Title: AP-2α co-immunoprecipitation from embryonic mouse telencephalon compared with control IgG

AP-2 is the four-subunit adaptor complex that links cargo to clathrin during endocytosis at the plasma membrane, and its alpha subunit is a common handle for pulling the complex down. Telencephalic vesicles from mid-gestation mouse embryos, which are rich in dividing neural progenitors, were homogenized in a mild detergent buffer. The lysates were immunoprecipitated with an anti-AP-2α antibody or with non-specific IgG as a background control. The study asks whether AP-2 also binds the γ-tubulin ring complex, which nucleates microtubules at the centrosome.

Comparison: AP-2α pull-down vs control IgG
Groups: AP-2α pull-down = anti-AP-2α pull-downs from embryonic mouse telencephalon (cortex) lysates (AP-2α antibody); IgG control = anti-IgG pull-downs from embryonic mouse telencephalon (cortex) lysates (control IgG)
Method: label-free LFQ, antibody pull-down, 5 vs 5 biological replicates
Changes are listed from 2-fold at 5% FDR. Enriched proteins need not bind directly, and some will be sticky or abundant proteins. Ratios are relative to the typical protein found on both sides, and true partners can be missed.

Of 1048 proteins tested, 78 were enriched.

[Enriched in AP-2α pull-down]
Clint1 (Clathrin interactor 1): 300-fold, q=0.0002; Ap2a1 (AP-2 complex subunit alpha-1): 4-fold, q=0.01; Ap2a2 (AP-2 complex subunit alpha-2): 2.7-fold, q=0.007; Ap2b1 (AP-2 complex subunit beta): 2.2-fold, q=0.0003.

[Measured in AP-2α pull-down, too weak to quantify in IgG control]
Tubg1/Tubg2 (Tubulin gamma-1 chain): 5/5 replicates; Tubgcp2 (Gamma-tubulin complex component 2): 5/5 replicates; Tubgcp4 (Gamma-tubulin complex component 4): 5/5 replicates; Clta (Clathrin light chain A): 5/5 replicates; Tubgcp3 (Gamma-tubulin complex component 3): 5/5 replicates; Mzt2 (Mitotic-spindle organizing protein 2): 5/5 replicates; Map1lc3a (Microtubule-associated protein 1 light chain 3 alpha): 4/5 replicates; Snap91 (Clathrin coat assembly protein AP180): 5/5 replicates; Cltb (Clathrin light chain B): 4/5 replicates; Hnrnpdl (Heterogeneous nuclear ribonucleoprotein D-like): 5/5 replicates; Jpt1 (Jupiter microtubule associated homolog 1): 4/5 replicates; Vti1b (Vesicle transport through interaction with t-SNAREs homolog 1B): 4/5 replicates; Rundc3a (RUN domain-containing protein 3A): 5/5 replicates; Nme7 (Nucleoside diphosphate kinase homolog 7): 5/5 replicates; Uqcr10 (Cytochrome b-c1 complex subunit 9): 4/5 replicates; Napa (Alpha-soluble NSF attachment protein): 5/5 replicates.
Rpn2 (Dolichyl-diphosphooligosaccharide--protein glycosyltransferase subunit 2): 5/5 replicates; Tiprl (TIP41-like protein): 4/5 replicates; Cul5 (Cullin-5): 5/5 replicates; Reps1 (RalBP1-associated Eps domain-containing protein 1): 4/5 replicates; Anxa5 (Annexin A5): 5/5 replicates; Dnm2 (Dynamin-2): 5/5 replicates; Tsg101 (Tumor susceptibility gene 101 protein): 4/5 replicates; Chchd3 (MICOS complex subunit Mic19): 4/5 replicates; Xpnpep1 (Xaa-Pro aminopeptidase 1): 4/5 replicates; Pspc1 (Paraspeckle component 1): 5/5 replicates; Jpt2 (Jupiter microtubule associated homolog 2): 5/5 replicates; Tmx4 (Thioredoxin-related transmembrane protein 4): 5/5 replicates; Pabpn1 (Polyadenylate-binding protein 2): 5/5 replicates; Lamp1 (Lysosome-associated membrane glycoprotein 1): 4/5 replicates; Crkl (Crk-like protein): 4/5 replicates; Ppm1a (Protein phosphatase 1A): 4/5 replicates.
Coro1a (Coronin-1A): 4/5 replicates; Septin5 (Septin-5): 5/5 replicates; Hip1 (Huntingtin-interacting protein 1): 5/5 replicates; Vta1 (Vacuolar protein sorting-associated protein VTA1 homolog): 5/5 replicates; Arhgap1 (Rho GTPase-activating protein 1): 4/5 replicates; Aldh18a1 (Delta-1-pyrroline-5-carboxylate synthase): 5/5 replicates; Smap2 (Stromal membrane-associated protein 2): 5/5 replicates; Lnpk (Endoplasmic reticulum junction formation protein lunapark): 5/5 replicates; Naa50 (N-alpha-acetyltransferase 50): 5/5 replicates; Cntn2 (Contactin-2): 5/5 replicates; Ckap5 (Cytoskeleton-associated protein 5): 5/5 replicates; Cul1 (Cullin-1): 5/5 replicates; Hcfc1 (Host cell factor 1): 4/5 replicates; Rbbp7 (Histone-binding protein RBBP7): 4/5 replicates; Cyrib (CYFIP-related Rac1 interactor B): 5/5 replicates; Acot7 (Cytosolic acyl coenzyme A thioester hydrolase): 4/5 replicates.
Hat1 (Histone acetyltransferase type B catalytic subunit): 4/5 replicates; Plec (Plectin): 4/5 replicates; Fsd1l (FSD1-like protein): 5/5 replicates; Srrm1 (Serine/arginine repetitive matrix protein 1): 4/5 replicates; G6pdx (Glucose-6-phosphate 1-dehydrogenase X): 5/5 replicates; Acot1/Acot2 (Acyl-coenzyme A thioesterase 1): 5/5 replicates; Elp3 (Elongator complex protein 3): 4/5 replicates; Ube3a (Ubiquitin-protein ligase E3A): 4/5 replicates; Hmgn5 (High mobility group nucleosome-binding domain-containing protein 5): 4/5 replicates; Macroh2a1 (Core histone macro-H2A.1): 4/5 replicates; Nif3l1 (NIF3-like protein 1): 4/5 replicates; Mob1a/Mob1b (MOB kinase activator 1A): 4/5 replicates; Pfkm (ATP-dependent 6-phosphofructokinase, muscle type): 4/5 replicates; Vps4a/Vps4b (Vacuolar protein sorting-associated protein 4A): 5/5 replicates; Nploc4 (Nuclear protein localization protein 4 homolog): 4/5 replicates; Pcyt1a/Pcyt1b (Choline-phosphate cytidylyltransferase A): 5/5 replicates.
Gpsm1 (G-protein-signaling modulator 1): 4/5 replicates; Cand2 (Cullin-associated NEDD8-dissociated protein 2): 5/5 replicates; Letm1 (Mitochondrial proton/calcium exchanger protein): 4/5 replicates; Opa1 (Dynamin-like GTPase OPA1, mitochondrial): 5/5 replicates; Prpf8 (Pre-mRNA-processing-splicing factor 8): 5/5 replicates; Mta1 (Metastasis-associated protein MTA1): 4/5 replicates; Nelfb (Negative elongation factor B): 4/5 replicates; Map6 (Microtubule-associated protein 6): 5/5 replicates; Gphn (Gephyrin): 5/5 replicates; Ipo4 (Importin-4): 4/5 replicates.

The AP-2 alpha and beta subunits are enriched together with clathrin light chains, the clathrin assembly protein AP180 and clathrin interactor 1, which are components of clathrin coats. γ-Tubulin, the ring-complex components GCP2, GCP3 and GCP4, and MZT2 were detected only in the AP-2α pull-downs and not in the IgG controls, which fits an association between AP-2 and the γ-tubulin ring complex. Co-precipitation from a tissue lysate indicates that these proteins associate with AP-2, but it does not show that they bind AP-2 directly or sit in a single complex.